Title: Maternal liver lipids 5 hours after intratracheal LPS in pregnant mice (positive-ion mode)

Pregnant mice at gestational day 17 received 1 µg lipopolysaccharide (LPS) or vehicle into the trachea, and maternal livers were compared five hours later. LPS, a Gram-negative bacterial endotoxin, activates TLR4 and provokes acute lung inflammation with systemic effects, including an acute-phase response in the liver. Lipids were profiled by reversed-phase ion-mobility time-of-flight mass spectrometry in positive-ion mode.

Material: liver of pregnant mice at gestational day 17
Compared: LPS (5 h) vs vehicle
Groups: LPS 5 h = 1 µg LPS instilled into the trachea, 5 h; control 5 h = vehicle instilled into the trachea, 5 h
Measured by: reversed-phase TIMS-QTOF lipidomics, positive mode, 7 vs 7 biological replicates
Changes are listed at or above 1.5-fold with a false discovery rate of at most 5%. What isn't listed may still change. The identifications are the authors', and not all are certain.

Of 794 compounds compared, 50 were higher and 16 lower in “LPS 5 h” than in “control 5 h”.

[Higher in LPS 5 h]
TG 20:5_22:6_22:6 — 3.5-fold, 7/7 agree, q=0.0003
TG 15:0_22:6_22:6 — 2.5-fold, 7/7 agree, q=0.02
CAR 16:1 — 2.4-fold, 7/7 agree, q=0.03
TG 20:4_22:6_22:6 — 2.4-fold, 7/7 agree, q=0.003
TG 16:0_22:6_22:6 — 2.4-fold, 7/7 agree, q=0.0006
TG 18:3_22:6_22:6 — 2.4-fold, 7/7 agree, q=0.0003
DG 18:2_22:6 — 2.3-fold, 7/7 agree, q=0.0004
TG 20:5_20:5_22:6 — 2.2-fold, 7/7 agree, q=0.006
TG 14:0_22:6_22:6 — 2.2-fold, 7/7 agree, q=0.001
CAR 18:1 — 2.2-fold, 7/7 agree, q=0.02
TG 18:3_20:5_22:6 — 2.1-fold, 7/7 agree, q=0.0003
TG 12:0_18:2_22:6 — 2.1-fold, 7/7 agree, q=0.01
CAR 16:0 — 2.1-fold, 7/7 agree, q=0.02
TG 14:1_22:6_22:6 — 2-fold, 7/7 agree, q=0.003
DG 18:2_20:3 — 2-fold, 7/7 agree, q=0.0008
CAR 18:2 — 2-fold, 7/7 agree, q=0.01
TG 12:0_22:6_22:6 — 1.9-fold, 7/7 agree, q=0.01
TG 16:3_18:2_22:6 — 1.9-fold, 7/7 agree, q=0.02
TG 16:3_18:2_18:4 — 1.9-fold, 7/7 agree, q=0.03
TG 16:2_16:3_18:2 — 1.9-fold, 7/7 agree, q=0.02
TG 18:2_18:4_20:5 — 1.9-fold, 7/7 agree, q=0.01
TG 18:2_20:5_22:6 — 1.8-fold, 7/7 agree, q=0.003
CAR 16:0;O — 1.8-fold, 7/7 agree, q=0.01
TG 16:0_20:5_22:6 — 1.8-fold, 7/7 agree, q=0.01
TG 18:0_22:6_22:6 — 1.8-fold, 7/7 agree, q=0.01
TG 16:1_18:3_22:6 — 1.8-fold, 7/7 agree, q=0.02
PC 20:5_20:5 — 1.8-fold, 7/7 agree, q=0.002
PC 18:3_22:6 — 1.8-fold, 7/7 agree, q=0.0003
TG 18:2_22:6_22:6 — 1.8-fold, 7/7 agree, q=0.0006
TG 18:2_20:4_22:6 — 1.7-fold, 7/7 agree, q=0.0005
DG 16:1_22:6 — 1.7-fold, 7/7 agree, q=0.03
TG 18:2_18:3_22:6 — 1.7-fold, 7/7 agree, q=0.0003
TG 16:0_18:5_22:6 — 1.7-fold, 6/6 agree, q=0.02
TG 16:2_18:2_18:2 — 1.7-fold, 7/7 agree, q=0.02
TG 16:0_16:3_22:6 — 1.7-fold, 7/7 agree, q=0.01
DG 18:2_18:3 — 1.7-fold, 7/7 agree, q=0.02
PC 22:6_22:6 — 1.7-fold, 7/7 agree, q=0.003
DG 18:1_22:6 — 1.7-fold, 7/7 agree, q=0.001
TG 16:0_22:5_22:6 — 1.6-fold, 7/7 agree, q=0.0003
PC 20:4_22:6 — 1.6-fold, 7/7 agree, q=0.0006
PC 20:4_22:5 — 1.6-fold, 7/7 agree, q=0.0001
PC 36:6 — 1.6-fold, 7/7 agree, q=0.0006
TG 16:3_18:3_20:4 — 1.6-fold, 7/7 agree, q=0.02
TG 18:1_18:3_22:5 — 1.6-fold, 7/7 agree, q=0.02
DG 18:1_20:3 — 1.6-fold, 7/7 agree, q=0.005
TG 18:1_18:2_24:5 — 1.6-fold, 6/6 agree, q=0.0007
TG 22:5_22:6_22:6 — 1.5-fold, 7/7 agree, q=0.03
PC O-34:2 — 1.5-fold, 7/7 agree, q=0.006
DG 18:2_18:2 — 1.5-fold, 7/7 agree, q=0.04
TG 16:0_22:6_24:5 — 1.5-fold, 4/4 agree, q=0.03

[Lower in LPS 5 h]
PE 36:6 — 2.1-fold, 7/7 agree, q=0.0004
TG 15:0_16:0_20:4 — 2.1-fold, 6/6 agree, q=0.0006
TG O-22:1_16:0_18:2 — 1.8-fold, 7/7 agree, q=0.02
PE 34:0 — 1.7-fold, 7/7 agree, q=0.0004
Cer 22:0;O2/18:0;O — 1.6-fold, 7/7 agree, q=0.006
PE 15:0_22:6 — 1.6-fold, 7/7 agree, q=0.0001
CE 18:2 — 1.6-fold, 7/7 agree, q=0.009
TG O-20:0_16:0_18:2 — 1.6-fold, 7/7 agree, q=0.009
Cer 18:1;O2/26:0 — 1.6-fold, 7/7 agree, q=0.01
Cer 20:1;O2/24:1 — 1.6-fold, 7/7 agree, q=0.001
TG 15:0_18:2_20:4 — 1.6-fold, 6/6 agree, q=0.004
Cer 18:1;O2/22:0;O — 1.6-fold, 5/5 agree, q=0.005
PE 38:2 — 1.5-fold, 7/7 agree, q=0.001
PE 38:1 — 1.5-fold, 7/7 agree, q=0.001
PE 36:0 — 1.5-fold, 7/7 agree, q=0.003
TG O-22:1_16:0_18:1 — 1.5-fold, 7/7 agree, q=0.03

The rises are dominated by triacylglycerols carrying one or more docosahexaenoate (22:6) or eicosapentaenoate (20:5) chains, together with long-chain acylcarnitines such as CAR 16:0, CAR 16:1, CAR 18:1 and CAR 18:2, pointing to altered hepatic fatty acid handling and oxidation during inflammation. Falls include several ceramides and saturated or monounsaturated PE species. Sick animals eat less, so part of this response may reflect reduced food intake rather than direct signalling in the liver.